MAGEB2 (Melanoma-associated antigen B2), Homo sapiens

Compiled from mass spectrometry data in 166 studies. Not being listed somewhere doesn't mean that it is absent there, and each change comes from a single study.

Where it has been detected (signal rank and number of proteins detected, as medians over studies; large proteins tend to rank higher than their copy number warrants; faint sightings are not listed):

colon cancer cells; #540 of 6100 (1 study)
giant cell tumor of bone cells; #670 of 7000 (1 study)
SK-MEL-2 cells; #690 of 6600 (1 study)
HCT116 cells; #640 of 5400 (31 studies, middle half 490 to 760)
HT-1080 cells; #740 of 5000 (5 studies, 480 to 1000)
LPS141 cells; #860 of 6600 (1 study)
JeKo-1 cells; #820 of 5500 (1 study)
ERα-CALUX cells; #780 of 4700 (1 study)
K562 cells; #990 of 6100 (21 studies, middle half 690 to 1600)
DAOY cells; #1100 of 5900 (2 studies, 620 to 1500)
HL-60 cells; #1100 of 5600 (2 studies, 710 to 1500)
testis; #1200 of 5700 (1 study)
U2OS cells; #1200 of 5400 (17 studies, middle half 1000 to 1500)
LM3 cells; #1200 of 5300 (1 study)
H460 cells; #1100 of 4800 (2 studies, 790 to 1500)
THP-1 cells (Homo sapiens with Semliki Forest virus); #1200 of 4900 (1 study)
WM-266-4 cells; #870 of 2500 (1 study)
melanoma cells; #1500 of 7400 (1 study)
LM2 cells; #1700 of 7400 (1 study)
NLF cells; #1300 of 3600 (1 study)
EA.hy926 cells; #1900 of 7900 (2 studies, 1300 to 2500)
AMO-1 cells; #1600 of 5300 (1 study)
THP-1 cells; #1700 of 6000 (10 studies, middle half 1200 to 2100)
fibroblasts; #1600 of 4700 (2 studies, 1400 to 1800)
NCI-H838 cells; #1300 of 3100 (1 study)
Huh7 cells (Homo sapiens with Zika virus); #1000 of 1800 (1 study)
Huh7 cells (Homo sapiens with Dengue virus); #1100 of 1800 (1 study)
BxPC-3 cells; #1300 of 2400 (1 study)
Huh7 cells; #2400 of 7400 (9 studies, middle half 1500 to 3800)
THP-1 macrophages (Homo sapiens with Vaccinia virus); #2500 of 7200 (1 study)
H4 neuroglioma cells; #1700 of 3500 (1 study)
THP-1 macrophages; #2100 of 5200 (4 studies, 1300 to 3200)
Huh7 xenograft tumor (Homo sapiens with Mus musculus); #2100 of 4400 (1 study)
gastric cancer cell lines; #2800 of 7500 (1 study)
GSC456 glioblastoma stem cells; #2800 of 7000 (1 study)
naive pluripotent stem cells; #2300 of 4300 (1 study)
RC-K8 cells; #3200 of 7800 (1 study)
NBL-S cells; #2300 of 3900 (1 study)
SaOS-2 cells; #3200 of 7000 (1 study)
Huh7 cells (Homo sapiens with MERS coronavirus); #3200 of 6900 (1 study)
metastatic pancreatic ductal adenocarcinoma tumor; #3400 of 7000 (1 study)
HEK293 cells; #3600 of 7600 (6 studies, 1700 to 6600)
trophectoderm-like cells; #4000 of 8600 (1 study)
A375R cells; #3500 of 5600 (1 study)
NCI-H929 cells; #4400 of 8500 (1 study)
Huh7 cells (Homo sapiens with Severe acute respiratory syndrome coronavirus 2); #4200 of 7600 (1 study)
SW620 cells; #4100 of 6800 (2 studies, 3700 to 4500)

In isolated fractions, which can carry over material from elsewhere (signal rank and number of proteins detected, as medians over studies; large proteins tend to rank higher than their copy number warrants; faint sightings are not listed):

Huh7 cells, polysomes (Homo sapiens with Zika virus); #98 of 960 (1 study)
Huh7 cells, polysomes; #100 of 990 (1 study)
Huh7 cells, polysomes (Homo sapiens with Poliovirus); #100 of 990 (1 study)
Huh7 cells, polysomes (Homo sapiens with Dengue virus); #98 of 880 (1 study)
KU812 cells, RNA-binding proteome; #200 of 1400 (1 study)
HCT116 cells, cytoplasm; #520 of 3000 (2 studies, 490 to 550)
virions (Zaire ebolavirus with Homo sapiens); #590 of 3300 (1 study)
U2OS cells, microtubule-enriched residue; #550 of 2800 (1 study)
HCT116 cells, nucleus; #580 of 2700 (3 studies, 460 to 700)
NLF cells, plasma membrane; #740 of 4300 (1 study)
HCT116 cells, membranes; #670 of 3100 (2 studies, 540 to 800)
U2OS cells, chromatin; #900 of 4400 (2 studies, 460 to 1400)
NBL-S cells, plasma membrane; #1200 of 4800 (1 study)
K562 cells, NP-40-soluble fraction; #1400 of 5400 (1 study)

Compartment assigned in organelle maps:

nucleus; U2OS cells, NCI-H727 cells, THP-1 cells
ribosome; U2OS cells
40S ribosome; U2OS cells

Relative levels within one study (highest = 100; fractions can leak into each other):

G-361 cells 100, A375 cells 20, RPMI-7951 cells 13, SK-MEL-3 cells 6, down to SH-4 cells 2
HCT116 cells 100, U2OS cells 52, HEK293T cells 6, RPE1 cells 3
Huh7 cells 100, HuH-6 cells 3, HLE cells 3, PLC/PRF/5 cells 2, down to HuH-1 cells 1
SK-MEL-2 cells 100, K562 cells 92
U266 cells extracellular vesicles 100
Huh7 cells 100, Huh-6 cells 3, HLE cells 3, PLC/PRF/5 cells 2, down to HuH-1 cells 1
K562 cells 100, MOLM-16 cells 11

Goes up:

riboflavin-deficient vs 1 µM riboflavin medium, 144 h, in human A375 melanoma cells: 3.3× (n=5)
BRAF-inhibitor-resistant A375R vs parental A375, both DMSO-treated, in BRAF-inhibitor-resistant human A375R melanoma cells selected with PLX4032 vs human A375 melanoma cells: quantified only in A375R DMSO (n=4)
cysteine vs untreated, in human cultured cells: 1.5× (n=3)
day 7 vs day 0 of differentiation, in human imBMEP-A immortalized bone marrow erythroid progenitor cells: 1.8× (n=8)
PMA vs untreated, in SNORD91A-inactivated cells, in human K562 cells with SNORD91A gene inactivated: 1.5× (n=4)
imatinib-resistant ImR vs parental K562, both drug-free, in human K562 chronic myeloid leukemia cells and their imatinib-resistant derivative ImR: 1.9× (n=4)
IFN-γ (48 h) vs no IFN-γ, both with negative control siRNA, in human NCI-H1944 lung adenocarcinoma cells: 1.3× (n=3)
differentiation for 10 days vs undifferentiated, wild type, in human SH-SY5Y neuroblastoma cells: 3.2× (n=3)
SW620 vs SW480 cells, in human SW620 colorectal adenocarcinoma cells vs human SW480 colorectal adenocarcinoma cells: 10× (n=3)
2% DMSO vs N2B27 medium without DMSO, in human naive pluripotent stem cells differentiated in 2D culture toward trophectoderm: 1.6×
U266 EVs vs MM.1s EVs, in extracellular vesicles from human U266 multiple myeloma cells vs extracellular vesicles from human MM.1s multiple myeloma cells: quantified only in U266 EVs (n=3)

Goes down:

CR-1-31-B (10 nM, 36 h) vs DMSO, in BRAF-inhibitor-resistant human A375R melanoma cells selected with PLX4032: 1.7× (n=4)
gefitinib-resistant HCC827/GR vs parental HCC827, in human HCC827 lung adenocarcinoma cells: quantified only in HCC827 parental (n=3)
PSTK knockout vs wild type, both treated with BSO, in human HT-1080 cells: 1.6× (n=5)
poliovirus (3 h) vs mock, in polysomes isolated from human Huh7 cells: 3.1× (n=3)
poliovirus (4 h) vs mock, in polysomes isolated from human Huh7 cells: 2.8× (n=3)
ATP6V1E1 knockdown vs non-targeting control, in lysosomes isolated by Lyso-IP from human K562 CRISPRi cells (total lysosomal extract): 1.4× (n=3)
LIN28A overexpression vs empty vector, in human K562 cells stably transduced with a lentiviral vector: 1.3× (n=3)
radioresistant vs parental (radiosensitive), in human MDA-MB-231 triple-negative breast cancer cells: 28× (n=3)

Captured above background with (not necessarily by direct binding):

GFP-ELOF1 pull-down vs GFP alone, after UV, in GFP pull-downs from chromatin-enriched fractions of human cells: quantified only in ELOF1 UV (n=4)
mutant GFP-ELOF1 pull-down vs GFP alone, after UV, in GFP pull-downs from chromatin-enriched fractions of human cells: quantified only in ELOF1 mutant UV (n=4)
FLAG-MAPK1 pull-down vs empty vector pull-down, in anti-FLAG pull-downs from human HCT116 colon cancer cells: 2.1× (n=6)
RNase H digestion of 28S rRNA vs no RNase H, in UV-crosslinked human HCT116 cells, RNA-crosslinked proteins released by targeted RNase H digestion: 2× (n=5)
anti-IGF2BP3 pull-down vs control IgG, DMSO vehicle, in anti-IGF2BP3 or control IgG immunoprecipitates from human HCT116 cells: 29× (n=3)
anti-IGF2BP3 pull-down vs control IgG, tunicamycin, in anti-IGF2BP3 or control IgG immunoprecipitates from human HCT116 cells: 18× (n=3)
TSR1-GFP pull-down vs untagged control, in anti-GFP pull-downs from human HCT116 cells: 2× (n=3)
wild-type HA-N-MYC pull-down vs control pull-down, in anti-HA pull-downs from human HEK293 cells: quantified only in WT N-MYC (n=2)
APEX2-HspB2 with equimolar HspB3 vs APEX2-NLS control, in streptavidin pull-downs of biotinylated proteins from human HEK293T cells: 3× (n=2)
ALMS1-sfGFP pull-down vs untagged control pull-down, in anti-GFP pull-downs from human HEK293T cells: 4.3× (n=7)
anti-TOPBP1 pull-down vs control IgG pull-down, in anti-TOPBP1 or control IgG pull-downs from human HEK293TN cells: quantified only in TOPBP1 IP (n=9)
YFP-PML pull-down vs wild-type control pull-down, both untreated, in anti-GFP nanobody pull-downs from nuclear extracts of human U2OS cells: 3.8× (n=4)

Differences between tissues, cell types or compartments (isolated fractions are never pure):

HCT116 vs HCT15 cells, both with BSA vehicle, in Homo sapiens: quantified only in HCT116 BSA (n=6)

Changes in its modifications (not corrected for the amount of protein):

K114 acetylation (O15479): MS-275 (3 µM, 6 h) vs untreated, in human HAP1 cells: 1.4× lower (n=3)